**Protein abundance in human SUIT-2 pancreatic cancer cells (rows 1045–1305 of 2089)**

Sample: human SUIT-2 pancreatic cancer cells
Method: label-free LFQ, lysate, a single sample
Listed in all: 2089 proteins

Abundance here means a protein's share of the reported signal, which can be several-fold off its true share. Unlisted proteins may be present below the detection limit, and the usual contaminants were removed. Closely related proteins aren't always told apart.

| rank | symbol | accession | description | amount (ppm) |
| --- | --- | --- | --- | --- |
| 1045 | DDAH1 | O94760 | N(G),N(G)-dimethylarginine dimethylaminohydrolase 1 | 83 |
| 1046 | VAMP3 | Q15836 | Vesicle-associated membrane protein 3 | 83 |
| 1047 | ARF6 | P62330 | ADP-ribosylation factor 6 | 83 |
| 1048 | ACADM | P11310 | Medium-chain specific acyl-CoA dehydrogenase, mitochondrial | 82 |
| 1049 | ZNF207 | O43670 | BUB3-interacting and GLEBS motif-containing protein ZNF207 | 82 |
| 1050 | FLOT1 | O75955 | Flotillin-1 | 82 |
| 1051 | ACAT2 | Q9BWD1 | Acetyl-CoA acetyltransferase, cytosolic | 82 |
| 1052 | PAFAH1B3 | Q15102 | Platelet-activating factor acetylhydrolase IB subunit alpha1 | 82 |
| 1053 | RAB14 | P61106 | Ras-related protein Rab-14 | 82 |
| 1054 | IGF2BP2 | Q9Y6M1 | Insulin-like growth factor 2 mRNA-binding protein 2 | 82 |
| 1055 | MAPK1 | P28482 | Mitogen-activated protein kinase 1 | 82 |
| 1056 | PLP2 | Q04941 | Proteolipid protein 2 | 81 |
| 1057 | RRP12 | Q5JTH9 | RRP12-like protein | 81 |
| 1058 | PFDN4 | Q9NQP4 | Prefoldin subunit 4 | 81 |
| 1059 | DDX42 | Q86XP3 | ATP-dependent RNA helicase DDX42 | 81 |
| 1060 | UGGT1 | Q9NYU2 | UDP-glucose:glycoprotein glucosyltransferase 1 | 81 |
| 1061 | ABRACL | Q9P1F3 | Costars family protein ABRACL | 81 |
| 1062 | ADSS2 | P30520 | Adenylosuccinate synthetase isozyme 2 | 81 |
| 1063 | UBXN1 | Q04323 | UBX domain-containing protein 1 | 81 |
| 1064 | PTPA | Q15257 | Serine/threonine-protein phosphatase 2A activator | 81 |
| 1065 | ATXN2L | Q8WWM7 | Ataxin-2-like protein | 80 |
| 1066 | LSM8 | O95777 | U6 snRNA-associated Sm-like protein LSm8 | 80 |
| 1067 | SUCLA2 | Q9P2R7 | Succinate--CoA ligase [ADP-forming] subunit beta, mitochondrial | 80 |
| 1068 | VCAN | P13611 | Versican core protein | 80 |
| 1069 | TMED9 | Q9BVK6 | Transmembrane emp24 domain-containing protein 9 | 80 |
| 1070 | SPR | P35270 | Sepiapterin reductase | 80 |
| 1071 | IL18 | Q14116 | Interleukin-18 | 80 |
| 1072 | PGLS | O95336 | 6-phosphogluconolactonase | 80 |
| 1073 | PYCR1 | P32322 | Pyrroline-5-carboxylate reductase 1, mitochondrial | 80 |
| 1074 | TIMM13 | Q9Y5L4 | Mitochondrial import inner membrane translocase subunit Tim13 | 79 |
| 1075 | MBNL1 | Q9NR56 | Muscleblind-like protein 1 | 79 |
| 1076 | TYMS | P04818 | Thymidylate synthase | 79 |
| 1077 | NDUFA4 | O00483 | Cytochrome c oxidase subunit NDUFA4 | 79 |
| 1078 | ACO1/PDE2A | P21399 | Cytoplasmic aconitate hydratase | 78 |
| 1079 | SRP68 | Q9UHB9 | Signal recognition particle subunit SRP68 | 78 |
| 1080 | NPLOC4 | Q8TAT6 | Nuclear protein localization protein 4 homolog | 78 |
| 1081 | ARHGAP29 | Q52LW3 | Rho GTPase-activating protein 29 | 78 |
| 1082 | CSTF2/CSTF2T | P33240 | Cleavage stimulation factor subunit 2 | 78 |
| 1083 | ATP5F1EP2/ATP5F1E | Q5VTU8 | ATP synthase subunit epsilon-like protein, mitochondrial | 78 |
| 1084 | TFG | Q92734 | Protein TFG | 77 |
| 1085 | EPCAM | P16422 | Epithelial cell adhesion molecule | 77 |
| 1086 | CALB2 | P22676 | Calretinin | 77 |
| 1087 | CBR3 | O75828 | Carbonyl reductase [NADPH] 3 | 77 |
| 1088 | ATP5PF | P18859 | ATP synthase peripheral stalk subunit F6, mitochondrial | 77 |
| 1089 | QDPR | P09417 | Dihydropteridine reductase | 77 |
| 1090 | BCCIP | Q9P287 | BRCA2 and CDKN1A-interacting protein | 77 |
| 1091 | BSG | P35613 | Basigin | 77 |
| 1092 | SF3B4 | Q15427 | Splicing factor 3B subunit 4 | 76 |
| 1093 | PEPD | P12955 | Xaa-Pro dipeptidase | 76 |
| 1094 | G3BP2 | Q9UN86 | Ras GTPase-activating protein-binding protein 2 | 76 |
| 1095 | RALB | P11234 | Ras-related protein Ral-B | 76 |
| 1096 | PPA2 | Q9H2U2 | Inorganic pyrophosphatase 2, mitochondrial | 76 |
| 1097 | ARHGDIB | P52566 | Rho GDP-dissociation inhibitor 2 | 76 |
| 1098 | TRIP13 | Q15645 | Pachytene checkpoint protein 2 homolog | 76 |
| 1099 | STAT3 | P40763 | Signal transducer and activator of transcription 3 | 76 |
| 1100 | SMCHD1 | A6NHR9 | Structural maintenance of chromosomes flexible hinge domain-containing protein 1 | 75 |
| 1101 | NCBP1 | Q09161 | Nuclear cap-binding protein subunit 1 | 75 |
| 1102 | EHD4 | Q9H223 | EH domain-containing protein 4 | 75 |
| 1103 | PPIH | O43447 | Peptidyl-prolyl cis-trans isomerase H | 75 |
| 1104 | PFDN1 | O60925 | Prefoldin subunit 1 | 75 |
| 1105 | UCHL5 | Q9Y5K5 | Ubiquitin carboxyl-terminal hydrolase isozyme L5 | 74 |
| 1106 | INF2 | Q27J81 | Inverted formin-2 | 74 |
| 1107 | TSN | Q15631 | Translin | 74 |
| 1108 | RPRD1B | Q9NQG5 | Regulation of nuclear pre-mRNA domain-containing protein 1B | 74 |
| 1109 | XPOT | O43592 | Exportin-T | 74 |
| 1110 | PRPF40A | O75400 | Pre-mRNA-processing factor 40 homolog A | 74 |
| 1111 | HAT1 | O14929 | Histone acetyltransferase type B catalytic subunit | 74 |
| 1112 | DRG1 | Q9Y295 | Developmentally-regulated GTP-binding protein 1 | 74 |
| 1113 | HLA-B/HLA-G | P01889 | HLA class I histocompatibility antigen, B alpha chain | 74 |
| 1114 | ACSL3 | O95573 | Fatty acid CoA ligase Acsl3 | 73 |
| 1115 | PTGR1 | Q14914 | Prostaglandin reductase 1 | 73 |
| 1116 | TMED10 | P49755 | Transmembrane emp24 domain-containing protein 10 | 73 |
| 1117 | SWAP70 | Q9UH65 | Switch-associated protein 70 | 73 |
| 1118 | SLC25A11 | Q02978 | Mitochondrial 2-oxoglutarate/malate carrier protein | 73 |
| 1119 | GNL3 | Q9BVP2 | Guanine nucleotide-binding protein-like 3 | 73 |
| 1120 | SH3BGRL3 | Q9H299 | SH3 domain-binding glutamic acid-rich-like protein 3 | 72 |
| 1121 | SUCLG1 | P53597 | Succinate--CoA ligase [ADP/GDP-forming] subunit alpha, mitochondrial | 72 |
| 1122 | SMC2 | O95347 | Structural maintenance of chromosomes protein 2 | 72 |
| 1123 | BCAP31 | P51572 | B-cell receptor-associated protein 31 | 72 |
| 1124 | SNRPB2 | P08579 | U2 small nuclear ribonucleoprotein B'' | 72 |
| 1125 | GORASP2 | Q9H8Y8 | Golgi reassembly-stacking protein 2 | 72 |
| 1126 | PDLIM7 | Q9NR12 | PDZ and LIM domain protein 7 | 72 |
| 1127 | ECPAS | Q5VYK3 | Proteasome adapter and scaffold protein ECM29 | 72 |
| 1128 | SLC38A1 | Q9H2H9 | Sodium-coupled neutral amino acid symporter 1 | 72 |
| 1129 | MYG1 | Q9HB07 | MYG1 exonuclease | 72 |
| 1130 | CPT1A | P50416 | Carnitine O-palmitoyltransferase 1, liver isoform | 71 |
| 1131 | STX7 | O15400 | Syntaxin-7 | 71 |
| 1132 | CIRBP | Q14011 | Cold-inducible RNA-binding protein | 71 |
| 1133 | TBL1XR1 | Q9BZK7 | F-box-like/WD repeat-containing protein TBL1XR1 | 71 |
| 1134 | PPP1R14B/LIMK2 | Q96C90 | Protein phosphatase 1 regulatory subunit 14B | 70 |
| 1135 | NDUFS3 | O75489 | NADH dehydrogenase [ubiquinone] iron-sulfur protein 3, mitochondrial | 70 |
| 1136 | SNX2 | O60749 | Sorting nexin-2 | 70 |
| 1137 | RELA | Q04206 | Transcription factor p65 | 70 |
| 1138 | RAP1GDS1 | P52306 | Rap1 GTPase-GDP dissociation stimulator 1 | 70 |
| 1139 | PFKM | P08237 | ATP-dependent 6-phosphofructokinase, muscle type | 70 |
| 1140 | DCTPP1 | Q9H773 | dCTP pyrophosphatase 1 | 70 |
| 1141 | RPA1 | P27694 | Replication protein A 70 kDa DNA-binding subunit | 69 |
| 1142 | COPS3 | Q9UNS2 | COP9 signalosome complex subunit 3 | 69 |
| 1143 | SQSTM1 | Q13501 | Sequestosome-1 | 69 |
| 1144 | SERPINB6 | P35237 | Serpin B6 | 68 |
| 1145 | PSMB9 | P28065 | Proteasome subunit beta type-9 | 68 |
| 1146 | DSG2 | Q14126 | Desmoglein-2 | 68 |
| 1147 | PPP1CC | P36873 | Serine/threonine-protein phosphatase PP1-gamma catalytic subunit | 68 |
| 1148 | TNKS1BP1 | Q9C0C2 | 182 kDa tankyrase-1-binding protein | 68 |
| 1149 | CIAPIN1 | Q6FI81 | Anamorsin | 67 |
| 1150 | AHCYL1/AHCYL2 | O43865 | S-adenosylhomocysteine hydrolase-like protein 1 | 67 |
| 1151 | CSTB | P04080 | Cystatin-B | 67 |
| 1152 | YTHDF3 | Q7Z739 | YTH domain-containing family protein 3 | 67 |
| 1153 | HSBP1 | O75506 | Heat shock factor-binding protein 1 | 67 |
| 1154 | GPS1 | Q13098 | COP9 signalosome complex subunit 1 | 67 |
| 1155 | DPY30 | Q9C005 | Protein dpy-30 homolog | 67 |
| 1156 | NOC2L | Q9Y3T9 | Nucleolar complex protein 2 homolog | 67 |
| 1157 | SMAP | O00193 | Small acidic protein | 67 |
| 1158 | CPSF7 | Q8N684 | Cleavage and polyadenylation specificity factor subunit 7 | 67 |
| 1159 | FKBP5 | Q13451 | Peptidyl-prolyl cis-trans isomerase FKBP5 | 66 |
| 1160 | RBM4 | Q9BWF3 | RNA-binding protein 4 | 66 |
| 1161 | CYFIP1/CYFIP2 | Q7L576 | Cytoplasmic FMR1-interacting protein 1 | 66 |
| 1162 | RECQL | P46063 | ATP-dependent DNA helicase Q1 | 66 |
| 1163 | XPO5 | Q9HAV4 | Exportin-5 | 66 |
| 1164 | HLA-C | P10321 | HLA class I histocompatibility antigen, C alpha chain | 66 |
| 1165 | NOP56 | O00567 | Nucleolar protein 56 | 66 |
| 1166 | LETM1 | O95202 | Mitochondrial proton/calcium exchanger protein | 66 |
| 1167 | AIP | O00170 | AH receptor-interacting protein | 66 |
| 1168 | NDE1/NDEL1 | Q9NXR1 | Nuclear distribution protein nudE homolog 1 | 66 |
| 1169 | NAPA/NAPB | P54920 | Alpha-soluble NSF attachment protein | 66 |
| 1170 | FAM98B | Q52LJ0 | Protein FAM98B | 65 |
| 1171 | CSNK2B | P67870 | Casein kinase II subunit beta | 65 |
| 1172 | EIF2AK2 | P19525 | Interferon-induced, double-stranded RNA-activated protein kinase | 65 |
| 1173 | SSR4 | P51571 | Translocon-associated protein subunit delta | 65 |
| 1174 | PAIP1 | Q9H074 | Polyadenylate-binding protein-interacting protein 1 | 65 |
| 1175 | SNX12 | Q9UMY4 | Sorting nexin-12 | 64 |
| 1176 | MISP | Q8IVT2 | Mitotic interactor and substrate of PLK1 | 64 |
| 1177 | LARP1/LARP1B | Q6PKG0 | La-related protein 1 | 64 |
| 1178 | LSM3 | P62310 | U6 snRNA-associated Sm-like protein LSm3 | 64 |
| 1179 | SNX1 | Q13596 | Sorting nexin-1 | 64 |
| 1180 | PDLIM5 | Q96HC4 | PDZ and LIM domain protein 5 | 64 |
| 1181 | TIAL1 | Q01085 | Nucleolysin TIAR | 64 |
| 1182 | NDUFV1 | P49821 | NADH dehydrogenase [ubiquinone] flavoprotein 1, mitochondrial | 64 |
| 1183 | NLN | Q9BYT8 | Neurolysin, mitochondrial | 63 |
| 1184 | EEF1E1 | O43324 | Eukaryotic translation elongation factor 1 epsilon-1 | 63 |
| 1185 | EMG1 | Q92979 | Ribosomal RNA small subunit methyltransferase NEP1 | 63 |
| 1186 | SFXN3 | Q9BWM7 | Sideroflexin-3 | 63 |
| 1187 | CKAP5 | Q14008 | Cytoskeleton-associated protein 5 | 63 |
| 1188 | NUDCD2 | Q8WVJ2 | NudC domain-containing protein 2 | 63 |
| 1189 | HEXB | P07686 | Beta-hexosaminidase subunit beta | 63 |
| 1190 | RAD50 | Q92878 | DNA repair protein RAD50 | 63 |
| 1191 | PGM2 | Q96G03 | Phosphopentomutase | 63 |
| 1192 | PRPS2 | P11908 | Ribose-phosphate pyrophosphokinase 2 | 62 |
| 1193 | THOC2 | Q8NI27 | THO complex subunit 2 | 62 |
| 1194 | GFM1 | Q96RP9 | Elongation factor G, mitochondrial | 62 |
| 1195 | CELF1/CELF2 | Q92879 | CUGBP Elav-like family member 1 | 62 |
| 1196 | M6PR | P20645 | Cation-dependent mannose-6-phosphate receptor | 62 |
| 1197 | SNRNP40 | Q96DI7 | U5 small nuclear ribonucleoprotein 40 kDa protein | 62 |
| 1198 | HMGB3 | O15347 | High mobility group protein B3 | 62 |
| 1199 | RBMS2 | Q15434 | RNA-binding motif, single-stranded-interacting protein 2 | 62 |
| 1200 | TM9SF3 | Q9HD45 | Transmembrane 9 superfamily member 3 | 62 |
| 1201 | PELP1 | Q8IZL8 | Proline-, glutamic acid- and leucine-rich protein 1 | 62 |
| 1202 | HIBADH | P31937 | 3-hydroxyisobutyrate dehydrogenase, mitochondrial | 61 |
| 1203 | NAA50 | Q9GZZ1 | N-alpha-acetyltransferase 50 | 61 |
| 1204 | CLUH/PCDHAC2 | O75153 | Clustered mitochondria protein homolog | 61 |
| 1205 | SNW1 | Q13573 | SNW domain-containing protein 1 | 61 |
| 1206 | RRP9 | O43818 | U3 small nucleolar RNA-interacting protein 2 | 61 |
| 1207 | PPIF | P30405 | Peptidyl-prolyl cis-trans isomerase F, mitochondrial | 61 |
| 1208 | SDF4 | Q9BRK5 | 45 kDa calcium-binding protein | 61 |
| 1209 | GRB2 | P62993 | Growth factor receptor-bound protein 2 | 60 |
| 1210 | CDKN2AIP | Q9NXV6 | CDKN2A-interacting protein | 60 |
| 1211 | NAA10 | P41227 | N-alpha-acetyltransferase 10 | 60 |
| 1212 | YAP1 | P46937 | Transcriptional coactivator YAP1 | 60 |
| 1213 | KTN1/MARF1 | Q86UP2 | Kinectin | 60 |
| 1214 | SH3GL1/SH3GL2/SH3GL3 | Q99961 | Endophilin-A2 | 60 |
| 1215 | WDR77 | Q9BQA1 | Methylosome protein WDR77 | 60 |
| 1216 | PHPT1 | Q9NRX4 | 14 kDa phosphohistidine phosphatase | 60 |
| 1217 | ACOT9 | Q9Y305 | Acyl-coenzyme A thioesterase 9, mitochondrial | 60 |
| 1218 | P4HA1 | P13674 | Prolyl 4-hydroxylase subunit alpha-1 | 60 |
| 1219 | CLNS1A | P54105 | Methylosome subunit pICln | 59 |
| 1220 | TUBB3 | Q13509 | Tubulin beta-3 chain | 59 |
| 1221 | NUP50 | Q9UKX7 | Nuclear pore complex protein Nup50 | 59 |
| 1222 | PYCR2 | Q96C36 | Pyrroline-5-carboxylate reductase 2 | 59 |
| 1223 | PFKL | P17858 | ATP-dependent 6-phosphofructokinase, liver type | 59 |
| 1224 | ALDH3A2 | P51648 | Aldehyde dehydrogenase family 3 member A2 | 59 |
| 1225 | UQCRH/UQCRHL | P07919 | Cytochrome b-c1 complex subunit 6, mitochondrial | 59 |
| 1226 | PITPNB | P48739 | Phosphatidylinositol transfer protein beta isoform | 58 |
| 1227 | DENR | O43583 | Density-regulated protein | 58 |
| 1228 | SEC24C | P53992 | Protein transport protein Sec24C | 58 |
| 1229 | DNAJC3 | Q13217 | DnaJ homolog subfamily C member 3 | 58 |
| 1230 | BRIX1 | Q8TDN6 | Ribosome biogenesis protein BRX1 homolog | 58 |
| 1231 | LSM5 | Q9Y4Y9 | U6 snRNA-associated Sm-like protein LSm5 | 57 |
| 1232 | PSMB8 | P28062 | Proteasome subunit beta type-8 | 57 |
| 1233 | SNX6 | Q9UNH7 | Sorting nexin-6 | 57 |
| 1234 | PARVA | Q9NVD7 | Alpha-parvin | 57 |
| 1235 | CBFB | Q13951 | Core-binding factor subunit beta | 57 |
| 1236 | POLR2H | P52434 | DNA-directed RNA polymerases I, II, and III subunit RPABC3 | 56 |
| 1237 | SNRPA | P09012 | U1 small nuclear ribonucleoprotein A | 56 |
| 1238 | ACTL6A/ACTL6B | O96019 | Actin-like protein 6A | 56 |
| 1239 | PTPN11 | Q06124 | Tyrosine-protein phosphatase non-receptor type 11 | 56 |
| 1240 | CMBL | Q96DG6 | Carboxymethylenebutenolidase homolog | 56 |
| 1241 | TUBB4A | P04350 | Tubulin beta-4A chain | 56 |
| 1242 | ZC3HAV1 | Q7Z2W4 | Zinc finger CCCH-type antiviral protein 1 | 56 |
| 1243 | SURF4 | O15260 | Surfeit locus protein 4 | 56 |
| 1244 | MRTO4 | Q9UKD2 | mRNA turnover protein 4 homolog | 56 |
| 1245 | NCAPD2 | Q15021 | Condensin complex subunit 1 | 56 |
| 1246 | ABHD10 | Q9NUJ1 | Palmitoyl-protein thioesterase ABHD10, mitochondrial | 56 |
| 1247 | LAMP2 | P13473 | Lysosome-associated membrane glycoprotein 2 | 56 |
| 1248 | DECR1 | Q16698 | 2,4-dienoyl-CoA reductase [(3E)-enoyl-CoA-producing], mitochondrial | 56 |
| 1249 | TIMM44 | O43615 | Mitochondrial import inner membrane translocase subunit TIM44 | 55 |
| 1250 | GRWD1 | Q9BQ67 | Glutamate-rich WD repeat-containing protein 1 | 55 |
| 1251 | AP1G1 | O43747 | AP-1 complex subunit gamma-1 | 55 |
| 1252 | GET3 | O43681 | ATPase GET3 | 55 |
| 1253 | ZNF326 | Q5BKZ1 | DBIRD complex subunit ZNF326 | 55 |
| 1254 | SRPK1 | Q96SB4 | SRSF protein kinase 1 | 55 |
| 1255 | SAP18 | O00422 | Histone deacetylase complex subunit SAP18 | 55 |
| 1256 | DNAJB11 | Q9UBS4 | DnaJ homolog subfamily B member 11 | 55 |
| 1257 | PPAT | Q06203 | Amidophosphoribosyltransferase | 55 |
| 1258 | FAM3C | Q92520 | Protein FAM3C | 55 |
| 1259 | MTREX | P42285 | Exosome RNA helicase MTR4 | 55 |
| 1260 | MIX23 | Q4VC31 | Protein MIX23 | 55 |
| 1261 | PPP5C | P53041 | Serine/threonine-protein phosphatase 5 | 55 |
| 1262 | PITRM1 | Q5JRX3 | Presequence protease, mitochondrial | 54 |
| 1263 | NAXE | Q8NCW5 | NAD(P)H-hydrate epimerase | 54 |
| 1264 | POP1 | Q99575 | Ribonucleases P/MRP protein subunit POP1 | 54 |
| 1265 | CRK | P46108 | Adapter molecule crk | 54 |
| 1266 | QKI | Q96PU8 | KH domain-containing RNA-binding protein QKI | 54 |
| 1267 | CRKL | P46109 | Crk-like protein | 54 |
| 1268 | VTA1 | Q9NP79 | Vacuolar protein sorting-associated protein VTA1 homolog | 54 |
| 1269 | UPP1 | Q16831 | Uridine phosphorylase 1 | 54 |
| 1270 | TCERG1/CBLL1/TCERG1L | O14776 | Transcription elongation regulator 1 | 54 |
| 1271 | GNPDA1/GNPDA2 | P46926 | Glucosamine-6-phosphate deaminase 1 | 54 |
| 1272 | PMPCB | O75439 | Mitochondrial-processing peptidase subunit beta | 54 |
| 1273 | TNPO3 | Q9Y5L0 | Transportin-3 | 54 |
| 1274 | DYNC1LI1 | Q9Y6G9 | Cytoplasmic dynein 1 light intermediate chain 1 | 53 |
| 1275 | PDCD10 | Q9BUL8 | Programmed cell death protein 10 | 53 |
| 1276 | NDUFAF2 | Q8N183 | NADH dehydrogenase [ubiquinone] 1 alpha subcomplex assembly factor 2 | 53 |
| 1277 | CARHSP1 | Q9Y2V2 | Calcium-regulated heat-stable protein 1 | 53 |
| 1278 | HCFC1/HCFC2 | P51610 | Host cell factor 1 | 53 |
| 1279 | C4A/C4B | P0C0L4 | Complement C4-A | 53 |
| 1280 | PSMF1 | Q92530 | Proteasome inhibitor PI31 subunit | 53 |
| 1281 | PNPT1 | Q8TCS8 | Polyribonucleotide nucleotidyltransferase 1, mitochondrial | 52 |
| 1282 | UMPS | P11172 | Uridine 5'-monophosphate synthase | 52 |
| 1283 | CAMK2D | Q13557 | Calcium/calmodulin-dependent protein kinase type II subunit delta | 52 |
| 1284 | PSIP1 | O75475 | PC4 and SFRS1-interacting protein | 52 |
| 1285 | SF3B5 | Q9BWJ5 | Splicing factor 3B subunit 5 | 52 |
| 1286 | STT3A | P46977 | Dolichyl-diphosphooligosaccharide--protein glycosyltransferase subunit STT3A | 52 |
| 1287 | ERLIN2 | O94905 | Erlin-2 | 52 |
| 1288 | NIBAN1 | Q9BZQ8 | Protein Niban 1 | 51 |
| 1289 | GLRX | P35754 | Glutaredoxin-1 | 51 |
| 1290 | CTNNA1/CTNNA2/CTNNA3 | P35221 | Catenin alpha-1 | 51 |
| 1291 | NCKAP1 | Q9Y2A7 | Nck-associated protein 1 | 51 |
| 1292 | CARM1 | Q86X55 | Histone-arginine methyltransferase CARM1 | 51 |
| 1293 | STAT1 | P42224 | Signal transducer and activator of transcription 1-alpha/beta | 51 |
| 1294 | RRM1 | P23921 | Ribonucleoside-diphosphate reductase large subunit | 51 |
| 1295 | TTC1/TBC1D2 | Q99614 | Tetratricopeptide repeat protein 1 | 51 |
| 1296 | TIMM50 | Q3ZCQ8 | Mitochondrial import inner membrane translocase subunit TIM50 | 51 |
| 1297 | PSPH | P78330 | Phosphoserine phosphatase | 51 |
| 1298 | TOMM6 | Q96B49 | Mitochondrial import receptor subunit TOM6 homolog | 50 |
| 1299 | HK2/HK3 | P52789 | Hexokinase-2 | 50 |
| 1300 | WDR12 | Q9GZL7 | Ribosome biogenesis protein WDR12 | 50 |
| 1301 | APMAP | Q9HDC9 | Adipocyte plasma membrane-associated protein | 50 |
| 1302 | GLRX5 | Q86SX6 | Glutaredoxin-related protein 5, mitochondrial | 50 |
| 1303 | ZRANB2 | O95218 | Zinc finger Ran-binding domain-containing protein 2 | 50 |
| 1304 | GFUS | Q13630 | GDP-L-fucose synthase | 50 |
| 1305 | GSN/DNAI7 | P06396 | Gelsolin | 50 |